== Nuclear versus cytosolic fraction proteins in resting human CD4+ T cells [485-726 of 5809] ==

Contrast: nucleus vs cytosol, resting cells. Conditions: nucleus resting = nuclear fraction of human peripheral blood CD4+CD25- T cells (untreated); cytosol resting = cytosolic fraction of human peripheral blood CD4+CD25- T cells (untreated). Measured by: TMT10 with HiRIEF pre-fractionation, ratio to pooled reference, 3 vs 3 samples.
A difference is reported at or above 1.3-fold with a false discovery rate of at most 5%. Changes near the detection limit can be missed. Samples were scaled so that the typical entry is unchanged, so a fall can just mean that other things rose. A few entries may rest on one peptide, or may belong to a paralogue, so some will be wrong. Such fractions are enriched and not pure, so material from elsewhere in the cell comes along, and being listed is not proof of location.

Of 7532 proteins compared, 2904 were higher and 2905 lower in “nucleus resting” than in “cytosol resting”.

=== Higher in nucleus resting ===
H2BC1 (Histone H2B type 1-A): 8.6x, 2/2 agree; ING1 (Inhibitor of growth protein 1): 8.6x, 3/3 agree; SMC5 (Structural maintenance of chromosomes protein 5): 8.6x, 3/3 agree; OS9 (OS9, endoplasmic reticulum lectin): 8.6x, 3/3 agree; USP3 (ubiquitin specific peptidase 3): 8.6x, 3/3 agree; EPC2 (Enhancer of polycomb homolog 2): 8.6x, 3/3 agree; LBR (Delta(14)-sterol reductase LBR): 8.6x, 3/3 agree; MTRFR (Mitochondrial translation release factor in rescue): 8.6x, 3/3 agree; PRPF8 (Pre-mRNA-processing-splicing factor 8): 8.5x, 3/3 agree; CRNKL1 (Crooked neck-like protein 1): 8.5x, 3/3 agree; SPEN (Msx2-interacting protein): 8.5x, 3/3 agree; SENP7 (Sentrin-specific protease 7): 8.4x, 3/3 agree; CHTOP (Chromatin target of PRMT1 protein): 8.4x, 3/3 agree; ING3 (inhibitor of growth family member 3): 8.4x, 3/3 agree; NIPBL (Nipped-B-like protein): 8.4x, 3/3 agree; SMC6 (Structural maintenance of chromosomes protein 6): 8.4x, 3/3 agree; DIDO1 (Death-inducer obliterator 1): 8.4x, 3/3 agree; DMAP1 (DNA methyltransferase 1-associated protein 1): 8.4x, 3/3 agree; DDX10 (Probable ATP-dependent RNA helicase DDX10): 8.4x, 3/3 agree.
MDC1 (Mediator of DNA damage checkpoint protein 1): 8.4x, 3/3 agree; H1-10 (Histone H1.10): 8.4x, 3/3 agree; BRMS1 (breast cancer metastasis suppressor 1): 8.4x, 3/3 agree; PHF20L1 (PHD finger protein 20-like 1): 8.4x, 3/3 agree; INTS6 (Integrator complex subunit 6): 8.3x, 3/3 agree; TBL3 (Transducin beta-like protein 3): 8.3x, 3/3 agree; BRPF1 (bromodomain and PHD finger containing 1): 8.3x, 3/3 agree; TOX4 (TOX high mobility group box family member 4): 8.3x, 3/3 agree; POLR2F (polymerase (RNA) II subunit F): 8.3x, 2/2 agree; WTAP (Pre-mRNA-splicing regulator WTAP): 8.3x, 3/3 agree; TAF11 (Transcription initiation factor TFIID subunit 11): 8.3x, 3/3 agree; REXO4 (RNA exonuclease 4): 8.3x, 3/3 agree; CLK1 (Dual specificity protein kinase CLK1): 8.3x, 3/3 agree; ZNF362 (Zinc finger protein 362): 8.3x, 3/3 agree; HNRNPA0 (Heterogeneous nuclear ribonucleoprotein A0): 8.3x, 3/3 agree; TERF2 (Telomeric repeat-binding factor 2): 8.2x, 3/3 agree; LEO1 (RNA polymerase-associated protein LEO1): 8.2x, 3/3 agree; FKBP8 (Peptidyl-prolyl cis-trans isomerase FKBP8): 8.2x, 3/3 agree; MPHOSPH8 (M-phase phosphoprotein 8): 8.2x, 3/3 agree.
RUNX3 (Runt-related transcription factor 3): 8.2x, 3/3 agree; PLRG1 (Pleiotropic regulator 1): 8.2x, 3/3 agree; SMC1A (Structural maintenance of chromosomes protein 1A): 8.2x, 3/3 agree; TCF20 (Transcription factor 20): 8.2x, 3/3 agree; ZBTB38 (Zinc finger and BTB domain-containing protein 38): 8.1x, 3/3 agree; KMT2A (Histone-lysine N-methyltransferase 2A): 8.1x, 3/3 agree; E2F3 (E2F transcription factor 3): 8.1x, 2/2 agree; TP53BP1 (TP53-binding protein 1): 8.1x, 3/3 agree; ATF2 (activating transcription factor 2): 8.1x, 3/3 agree; ADAR (Double-stranded RNA-specific adenosine deaminase): 8.1x, 3/3 agree; CSTF3 (Cleavage stimulation factor subunit 3): 8.1x, 3/3 agree; HIRA (Protein HIRA): 8.1x, 3/3 agree; DEAF1 (Deformed epidermal autoregulatory factor 1 homolog): 8.1x, 3/3 agree; BRD1 (Bromodomain-containing protein 1): 8.1x, 3/3 agree; POLR1B (DNA-directed RNA polymerase I subunit RPA2): 8x, 3/3 agree; SUGP2 (SURP and G-patch domain-containing protein 2): 8x, 3/3 agree; RFX5 (DNA-binding protein RFX5): 8x, 3/3 agree; EBNA1BP2 (Probable rRNA-processing protein EBP2): 8x, 3/3 agree; ZNF22 (Zinc finger protein 22): 8x, 3/3 agree.
DKC1 (H/ACA ribonucleoprotein complex subunit DKC1): 8x, 3/3 agree; INTS12 (integrator complex subunit 12): 8x, 3/3 agree; MEN1 (Menin): 8x, 3/3 agree; ICE1 (Little elongation complex subunit 1): 8x, 3/3 agree; LYAR (Cell growth-regulating nucleolar protein): 7.9x, 3/3 agree; JRKL (Jerky protein homolog-like): 7.9x, 2/2 agree; PRR12 (Proline-rich protein 12): 7.9x, 3/3 agree; MCRS1 (Microspherule protein 1): 7.9x, 3/3 agree; SMARCC2 (SWI/SNF complex subunit SMARCC2): 7.9x, 3/3 agree; TAF5 (Transcription initiation factor TFIID subunit 5): 7.9x, 3/3 agree; HNRNPA2B1 (Heterogeneous nuclear ribonucleoproteins A2/B1): 7.9x, 3/3 agree; THOC6 (THO complex subunit 6): 7.9x, 3/3 agree; SLC39A7 (solute carrier family 39 member 7): 7.9x, 3/3 agree; TASOR (Protein TASOR): 7.9x, 3/3 agree; NOL11 (Nucleolar protein 11): 7.9x, 3/3 agree; STRBP (Spermatid perinuclear RNA-binding protein): 7.9x, 3/3 agree; TADA3 (Transcriptional adapter 3): 7.9x, 3/3 agree; RRS1 (Ribosome biogenesis regulatory protein homolog): 7.9x, 3/3 agree; RFXAP (Regulatory factor X-associated protein): 7.9x, 3/3 agree.
SMC3 (Structural maintenance of chromosomes protein 3): 7.8x, 3/3 agree; NOMO1 (BOS complex subunit NOMO1): 7.8x, 3/3 agree; SUPT6H (Transcription elongation factor SPT6): 7.8x, 3/3 agree; HNRNPH3 (Heterogeneous nuclear ribonucleoprotein H3): 7.8x, 3/3 agree; NUMA1 (Nuclear mitotic apparatus protein 1): 7.8x, 3/3 agree; HNRNPM (Heterogeneous nuclear ribonucleoprotein M): 7.8x, 3/3 agree; CTR9 (RNA polymerase-associated protein CTR9 homolog): 7.8x, 3/3 agree; NR2C2 (Nuclear receptor subfamily 2 group C member 2): 7.8x, 3/3 agree; FSBP (Fibrinogen silencer-binding protein): 7.8x, 2/2 agree; PSIP1 (PC4 and SFRS1 interacting protein 1): 7.8x, 2/2 agree; TAF6 (Transcription initiation factor TFIID subunit 6): 7.8x, 3/3 agree; ZNF638 (Zinc finger protein 638): 7.8x, 3/3 agree; TFAM (Transcription factor A, mitochondrial): 7.8x, 3/3 agree; SRSF10 (Serine/arginine-rich splicing factor 10): 7.8x, 3/3 agree; KAT2B (Histone acetyltransferase KAT2B): 7.8x, 3/3 agree; WDR18 (WD repeat domain 18): 7.7x, 3/3 agree; LMBR1 (limb development membrane protein 1): 7.7x, 2/2 agree; KDM5B (Lysine-specific demethylase 5B): 7.7x, 2/2 agree; DDX27 (Probable ATP-dependent RNA helicase DDX27): 7.7x, 3/3 agree.
WDR36 (WD repeat-containing protein 36): 7.7x, 3/3 agree; KMT5B (Histone-lysine N-methyltransferase KMT5B): 7.7x, 2/2 agree; TMEM201 (transmembrane protein 201): 7.6x, 3/3 agree; CBX4 (E3 SUMO-protein ligase CBX4): 7.6x, 3/3 agree; SYMPK (Symplekin): 7.6x, 3/3 agree; TAF6L (TAF6-like RNA polymerase II p300/CBP-associated factor-associated factor 65 kDa subunit 6L): 7.6x, 3/3 agree; ATAD3A (ATPase family AAA domain-containing protein 3A): 7.6x, 3/3 agree; SUPT20H (Transcription factor SPT20 homolog): 7.6x, 3/3 agree; NUP160 (nucleoporin 160): 7.6x, 3/3 agree; IMMT (inner membrane mitochondrial protein): 7.6x, 3/3 agree; SAP30 (Histone deacetylase complex subunit SAP30): 7.5x, 3/3 agree; KDM6A (lysine demethylase 6A): 7.5x, 3/3 agree; TAF5L (TAF5-like RNA polymerase II p300/CBP-associated factor-associated factor 65 kDa subunit 5L): 7.5x, 3/3 agree; WDR43 (WD repeat-containing protein 43): 7.5x, 3/3 agree; POLDIP3 (Polymerase delta-interacting protein 3): 7.5x, 3/3 agree; SCAF11 (SR-related CTD associated factor 11): 7.5x, 3/3 agree; RBM45 (RNA-binding protein 45): 7.5x, 3/3 agree; BMS1 (Ribosome biogenesis protein BMS1 homolog): 7.4x, 3/3 agree; CIZ1 (Cip1-interacting zinc finger protein): 7.4x, 3/3 agree.
ZNF292 (zinc finger protein 292): 7.4x, 3/3 agree; HNRNPA1 (Heterogeneous nuclear ribonucleoprotein A1): 7.4x, 3/3 agree; HNRNPUL2 (Heterogeneous nuclear ribonucleoprotein U-like protein 2): 7.4x, 3/3 agree; SMCHD1 (Structural maintenance of chromosomes flexible hinge domain-containing protein 1): 7.4x, 3/3 agree; ZNF592 (Zinc finger protein 592): 7.4x, 3/3 agree; POLR1A (DNA-directed RNA polymerase I subunit RPA1): 7.4x, 3/3 agree; PRPF6 (Pre-mRNA-processing factor 6): 7.4x, 3/3 agree.

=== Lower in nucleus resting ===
MYL1 (Myosin light chain 1/3, skeletal muscle isoform): 5.4x, 3/3 agree; TCEAL3 (Transcription elongation factor A protein-like 3): 5.4x, 3/3 agree; CPPED1 (Serine/threonine-protein phosphatase CPPED1): 5.4x, 3/3 agree; TBC1D7 (TBC1 domain family member 7): 5.4x, 3/3 agree; FBP2 (Fructose-1,6-bisphosphatase isozyme 2): 5.4x, 2/2 agree; HARS1 (Histidine--tRNA ligase, cytoplasmic): 5.4x, 3/3 agree; DESI1 (Desumoylating isopeptidase 1): 5.4x, 2/2 agree; DCTD (Deoxycytidylate deaminase): 5.4x, 3/3 agree; HPRT1 (Hypoxanthine-guanine phosphoribosyltransferase): 5.4x, 3/3 agree; IPO5 (Importin-5): 5.4x, 3/3 agree; GLOD4 (Glyoxalase domain-containing protein 4): 5.4x, 3/3 agree; NUDCD2 (NudC domain-containing protein 2): 5.4x, 3/3 agree; TXNDC9 (Thioredoxin domain-containing protein 9): 5.4x, 3/3 agree; SCRN1 (Secernin-1): 5.3x, 3/3 agree; SNX5 (Sorting nexin-5): 5.3x, 3/3 agree; UBE2F (NEDD8-conjugating enzyme UBE2F): 5.3x, 3/3 agree; TIPRL (TIP41-like protein): 5.3x, 3/3 agree; CLIC1 (Chloride intracellular channel protein 1): 5.3x, 3/3 agree; PIK3CB (Phosphatidylinositol 4,5-bisphosphate 3-kinase catalytic subunit beta isoform): 5.3x, 3/3 agree; SOD1 (Superoxide dismutase [Cu-Zn]): 5.3x, 3/3 agree; RABEP1 (Rab GTPase-binding effector protein 1): 5.3x, 3/3 agree; EIF3J (Eukaryotic translation initiation factor 3 subunit J): 5.3x, 3/3 agree; NSUN6 (tRNA (cytosine(72)-C(5))-methyltransferase NSUN6): 5.3x, 3/3 agree; IGBP1 (Immunoglobulin-binding protein 1): 5.3x, 3/3 agree; NEDD4 (E3 ubiquitin-protein ligase NEDD4): 5.3x, 3/3 agree; IPCEF1 (interaction protein for cytohesin exchange factors 1): 5.3x, 3/3 agree; ESD (S-formylglutathione hydrolase): 5.3x, 3/3 agree; NAE1 (NEDD8-activating enzyme E1 regulatory subunit): 5.3x, 3/3 agree.
TUBB4A (Tubulin beta-4A chain): 5.3x, 3/3 agree; AP5B1 (AP-5 complex subunit beta-1): 5.3x, 3/3 agree; MIF4GD (MIF4G domain containing): 5.3x, 3/3 agree; METTL10 (methyltransferase like 10): 5.3x, 2/2 agree; PGGT1B (Geranylgeranyl transferase type-1 subunit beta): 5.3x, 3/3 agree; EVL (Ena/VASP-like protein): 5.3x, 3/3 agree; HMBS (Porphobilinogen deaminase): 5.3x, 3/3 agree; HERC4 (Probable E3 ubiquitin-protein ligase HERC4): 5.3x, 3/3 agree; ANXA4 (Annexin A4): 5.3x, 3/3 agree; LDHA (L-lactate dehydrogenase A chain): 5.3x, 3/3 agree; CYTH2 (Cytohesin-2): 5.3x, 3/3 agree; ATXN3 (ataxin 3): 5.3x, 3/3 agree; LHPP (Phospholysine phosphohistidine inorganic pyrophosphate phosphatase): 5.3x, 3/3 agree; PPP2R5E (Serine/threonine-protein phosphatase 2A 56 kDa regulatory subunit epsilon isoform): 5.3x, 3/3 agree; GPHN (Gephyrin): 5.3x, 3/3 agree; IDS (Iduronate 2-sulfatase): 5.3x, 3/3 agree; MMS19 (MMS19 nucleotide excision repair protein homolog): 5.2x, 3/3 agree; ACAP2 (Arf-GAP with coiled-coil, ANK repeat and PH domain-containing protein 2): 5.2x, 3/3 agree; MIF (Macrophage migration inhibitory factor): 5.2x, 3/3 agree; UBE2R2 (Ubiquitin-conjugating enzyme E2 R2): 5.2x, 3/3 agree; FAM118A (Protein FAM118A): 5.2x, 2/2 agree; LIMD2 (LIM domain-containing protein 2): 5.2x, 3/3 agree; RPE (Ribulose-phosphate 3-epimerase): 5.2x, 3/3 agree; PFDN5 (Prefoldin subunit 5): 5.2x, 3/3 agree; STAT5A (signal transducer and activator of transcription 5A): 5.2x, 3/3 agree; DDX19B (ATP-dependent RNA helicase DDX19B): 5.2x, 2/2 agree; FCHO2 (FCH domain only 2): 5.2x, 2/2 agree; PSMD10 (26S proteasome non-ATPase regulatory subunit 10): 5.2x, 3/3 agree.
SCLY (Selenocysteine lyase): 5.2x, 3/3 agree; GDPGP1 (GDP-D-glucose phosphorylase 1): 5.2x, 3/3 agree; TSC22D4 (TSC22 domain family protein 4): 5.2x, 3/3 agree; PTGR2 (Prostaglandin reductase 2): 5.2x, 3/3 agree; UBE2B (ubiquitin conjugating enzyme E2 B): 5.2x, 2/2 agree; TKTL2 (Transketolase-like protein 2): 5.2x, 3/3 agree; S100A6 (S100 calcium binding protein A6): 5.2x, 3/3 agree; NUTF2 (Nuclear transport factor 2): 5.2x, 3/3 agree; SHMT1 (Serine hydroxymethyltransferase, cytosolic): 5.2x, 3/3 agree; KIAA1143 (Uncharacterized protein KIAA1143): 5.2x, 3/3 agree; GNPDA1 (Glucosamine-6-phosphate deaminase 1): 5.2x, 3/3 agree; STK17B (Serine/threonine-protein kinase 17B): 5.2x, 3/3 agree; RANBP1 (Ran-specific GTPase-activating protein): 5.2x, 3/3 agree; PHYKPL (5-phosphohydroxy-L-lysine phospho-lyase): 5.2x, 3/3 agree; EIF4E3 (Eukaryotic translation initiation factor 4E type 3): 5.2x, 3/3 agree; DPH2 (2-(3-amino-3-carboxypropyl)histidine synthase subunit 2): 5.2x, 3/3 agree; PPME1 (Protein phosphatase methylesterase 1): 5.2x, 3/3 agree; PPP3R1 (protein phosphatase 3 regulatory subunit B, alpha): 5.2x, 3/3 agree; ANXA5 (Annexin A5): 5.1x, 3/3 agree; UBA7 (Ubiquitin-like modifier-activating enzyme 7): 5.1x, 3/3 agree; RGS10 (Regulator of G-protein signaling 10): 5.1x, 3/3 agree; GGPS1 (Geranylgeranyl pyrophosphate synthase): 5.1x, 3/3 agree; TRAPPC6B (Trafficking protein particle complex subunit 6B): 5.1x, 3/3 agree; GIMAP6 (GTPase IMAP family member 6): 5.1x, 3/3 agree; NDRG3 (Protein NDRG3): 5.1x, 3/3 agree; TTC39C (Tetratricopeptide repeat protein 39C): 5.1x, 3/3 agree; FBXO3 (F-box only protein 3): 5.1x, 3/3 agree; TSG101 (tumor susceptibility 101): 5.1x, 3/3 agree.
GMFG (Glia maturation factor gamma): 5.1x, 3/3 agree; MAPK3 (Mitogen-activated protein kinase 3): 5.1x, 3/3 agree; LNX2 (Ligand of Numb protein X 2): 5.1x, 3/3 agree; FKBP1A (Peptidyl-prolyl cis-trans isomerase FKBP1A): 5.1x, 3/3 agree; MAPK9 (Mitogen-activated protein kinase 9): 5.1x, 3/3 agree; MALT1 (Mucosa-associated lymphoid tissue lymphoma translocation protein 1): 5.1x, 3/3 agree; NMRAL1 (NmrA-like family domain-containing protein 1): 5.1x, 3/3 agree; IPO9 (Importin-9): 5.1x, 3/3 agree; ELP6 (Elongator complex protein 6): 5.1x, 3/3 agree; CSK (Tyrosine-protein kinase CSK): 5.1x, 3/3 agree; APAF1 (apoptotic peptidase activating factor 1): 5.1x, 3/3 agree; PPID (Peptidyl-prolyl cis-trans isomerase D): 5.1x, 3/3 agree; PBDC1 (Protein PBDC1): 5.1x, 3/3 agree; NAPRT (Nicotinate phosphoribosyltransferase): 5.1x, 3/3 agree; NQO1 (NAD(P)H quinone dehydrogenase 1): 5.1x, 2/2 agree; PFN1 (Profilin-1): 5.1x, 3/3 agree; THEMIS (Protein THEMIS): 5.1x, 3/3 agree; SCRN3 (Secernin-3): 5.1x, 3/3 agree; ADA (Adenosine deaminase): 5.1x, 3/3 agree; TXN (Thioredoxin): 5.1x, 3/3 agree; ABCF3 (ATP-binding cassette sub-family F member 3): 5.1x, 3/3 agree; GSDMD (Gasdermin-D): 5.1x, 3/3 agree; ATIC (Bifunctional purine biosynthesis protein ATIC): 5.1x, 3/3 agree; AASDHPPT (L-aminoadipate-semialdehyde dehydrogenase-phosphopantetheinyl transferase): 5.1x, 3/3 agree; FTH1 (Ferritin heavy chain): 5x, 3/3 agree; GFUS (GDP-L-fucose synthase): 5x, 3/3 agree; ELP1 (Elongator complex protein 1): 5x, 3/3 agree; NT5C2 (Cytosolic purine 5'-nucleotidase): 5x, 3/3 agree.
TATDN1 (Deoxyribonuclease TATDN1): 5x, 3/3 agree; DERA (Deoxyribose-phosphate aldolase): 5x, 3/3 agree; LTA4H (Leukotriene A-4 hydrolase): 5x, 3/3 agree; GCLM (Glutamate--cysteine ligase regulatory subunit): 5x, 3/3 agree; CMPK1 (UMP-CMP kinase): 5x, 3/3 agree; PCYT2 (Ethanolamine-phosphate cytidylyltransferase): 5x, 3/3 agree; COMMD8 (COMM domain-containing protein 8): 5x, 3/3 agree; DUSP3 (Dual specificity protein phosphatase 3): 5x, 3/3 agree; UBE2N (Ubiquitin-conjugating enzyme E2 N): 5x, 3/3 agree.